== Acetylcholinesterase (ache), Danio rerio ==

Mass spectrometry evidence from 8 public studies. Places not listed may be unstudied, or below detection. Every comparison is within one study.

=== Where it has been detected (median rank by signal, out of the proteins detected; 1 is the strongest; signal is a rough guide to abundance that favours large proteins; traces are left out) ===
- larva [rank 650 of 3500 (2 studies, 480 to 810)]
- brain [rank 340 of 800 (1 study)]
- retina [rank 510 of 1300 (1 study)]
- larval trunk [rank 1200 of 5700 (1 study)]
- embryo [rank 2400 of 7700 (1 study)]
- atrium [rank 2700 of 5300 (1 study)]
- PAC2 cells [rank 3700 of 6400 (1 study)]